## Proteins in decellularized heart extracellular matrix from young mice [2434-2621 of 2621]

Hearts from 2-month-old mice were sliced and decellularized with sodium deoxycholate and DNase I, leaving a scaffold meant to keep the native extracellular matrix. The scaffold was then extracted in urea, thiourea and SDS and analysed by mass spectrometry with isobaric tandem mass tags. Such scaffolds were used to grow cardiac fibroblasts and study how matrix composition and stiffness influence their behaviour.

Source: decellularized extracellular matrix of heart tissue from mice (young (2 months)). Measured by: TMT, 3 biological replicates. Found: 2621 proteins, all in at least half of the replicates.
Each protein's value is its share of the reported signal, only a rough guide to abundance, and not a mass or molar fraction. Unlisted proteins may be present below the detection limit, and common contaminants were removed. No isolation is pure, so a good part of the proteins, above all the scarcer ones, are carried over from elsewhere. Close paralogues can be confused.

rank	gene	amount (ppm)
2434	Synpo	2.4
2435	Itch	2.3
2436	Anxa3	2.3
2437	Ighg	2.3
2438	Fer	2.3
2439	Ass1	2.3
2440	Amacr	2.3
2441	Armc10	2.3
2442	Prkcd	2.3
2443	Ulk1	2.3
2444	Dab2ip	2.2
2445	Abcg2	2.2
2446	Ndufa8	2.2
2447	Ankrd28	2.2
2448	Rpia	2.2
2449	Txlng	2.2
2450	Lrrc40	2.2
2451	Elmo2	2.2
2452	Tango2	2.2
2453	Q6PIU9	2.2
2454	Eif2d	2.1
2455	Psmg1	2.1
2456	Dhodh	2.1
2457	Map1s	2.1
2458	Ppp6r1	2.1
2459	Cdk5	2.1
2460	Crip1	2.1
2461	Nemf	2.1
2462	Psmb3	2.1
2463	Nisch	2.1
2464	Nckipsd	2.1
2465	Cdc73	2.1
2466	Llgl2	2.1
2467	Rnf31	2.1
2468	Gga1	2.1
2469	Galk1	2.1
2470	Ilkap	2
2471	Scn5a	2
2472	Vps16	2
2473	Hmcn2	2
2474	Ap1s1	2
2475	Sco2	2
2476	Myct1	2
2477	Mpp2	2
2478	Gmpr	2
2479	Mat2a	2
2480	Eci3	2
2481	S100a16	2
2482	Sdf2	2
2483	Bcam	2
2484	Slc25a31	1.9
2485	Nosip	1.9
2486	Ago1	1.9
2487	Pex1	1.9
2488	Dhrs7b	1.9
2489	Bag2	1.9
2490	Map7	1.9
2491	Gsta4	1.9
2492	Trio	1.9
2493	Timm10b	1.9
2494	Ppp1r7	1.9
2495	Chchd6	1.9
2496	Shc1	1.8
2497	Mical3	1.8
2498	Nop56	1.8
2499	Sec23b	1.8
2500	Gapvd1	1.7
2501	Elmo1	1.7
2502	Chmp1b2	1.7
2503	Eepd1	1.7
2504	Serpina1a	1.7
2505	Vrk3	1.7
2506	Lrrc14b	1.7
2507	Ppp1cc	1.7
2508	Vps33b	1.7
2509	Thap11	1.7
2510	Sar1a	1.7
2511	Aldoc	1.6
2512	Dpp3	1.6
2513	Cbr2	1.6
2514	Dpysl4	1.6
2515	Psmc1	1.6
2516	Cdc42bpa	1.6
2517	Abhd5	1.6
2518	Samd4a	1.6
2519	Hectd3	1.6
2520	Washc1	1.6
2521	Sin3a	1.6
2522	Xpnpep1	1.6
2523	Fam120c	1.6
2524	Fkbp15	1.5
2525	Sphk2	1.5
2526	Agap3	1.5
2527	Pgm3	1.5
2528	Rabgap1l	1.5
2529	H2-K1	1.5
2530	Lmod1	1.5
2531	Pdcd6	1.4
2532	Snx12	1.4
2533	Ppme1	1.4
2534	Otud4	1.4
2535	Ppip5k1	1.4
2536	Cnot4	1.4
2537	Serpina1b	1.4
2538	Eftud2	1.4
2539	Ubqln2	1.3
2540	Rps6kb2	1.3
2541	Acsl5	1.3
2542	Dnajc1	1.3
2543	Pofut2	1.3
2544	H6pd	1.2
2545	Lrrc47	1.2
2546	Lrrc8a	1.2
2547	Upf2	1.2
2548	Fasn	1.2
2549	Cog1	1.2
2550	Gigyf2	1.2
2551	Mief2	1.2
2552	Mast4	1.2
2553	Cxcl12	1.1
2554	Klhl40	1.1
2555	Uqcc1	1.1
2556	Prkx	1.1
2557	Wwc2	1.1
2558	Yes1	1
2559	Usp19	1
2560	Polr2a	1
2561	Clic5	1
2562	Timm9	1
2563	Myo5b	1
2564	Lama1	1
2565	Vps26c	1
2566	Mta2	1
2567	Chd4	1
2568	Ddb1	0.96
2569	Slc25a40	0.96
2570	Hspa1l	0.96
2571	Camsap3	0.95
2572	Lgals3	0.94
2573	Vps51	0.94
2574	Ddx31	0.93
2575	Actn3	0.92
2576	Nt5m	0.9
2577	Ankrd17	0.89
2578	Asah1	0.88
2579	Copz2	0.88
2580	Abcc4	0.87
2581	Araf	0.83
2582	Smurf2	0.82
2583	Dhrs11	0.82
2584	Agpat2	0.81
2585	Septin4	0.81
2586	Ide	0.8
2587	Syn1	0.79
2588	Mta1	0.7
2589	Tmem43	0.67
2590	Jak2	0.66
2591	Gbp7	0.65
2592	Dph2	0.63
2593	Mcam	0.6
2594	Appl2	0.59
2595	Gsdmd	0.59
2596	Arfgef1	0.55
2597	Nucb2	0.53
2598	Ap1s2	0.53
2599	Txlna	0.53
2600	Ptcd1	0.5
2601	Blvrb	0.5
2602	Lrrc1	0.49
2603	Col6a5	0.48
2604	Ppfibp1	0.47
2605	Tmem126b	0.44
2606	Ep400	0.4
2607	Dlg2	0.4
2608	Chmp7	0.39
2609	Irag2	0.37
2610	Mmrn1	0.36
2611	Strip2	0.36
2612	Acsl3	0.36
2613	Map3k5	0.35
2614	Ckb	0.34
2615	Itpr3	0.33
2616	Baiap2	0.29
2617	Vps33a	0.28
2618	Prpsap2	0.27
2619	Phldb2	0.27
2620	Scrib	0.24
2621	Il16	0.23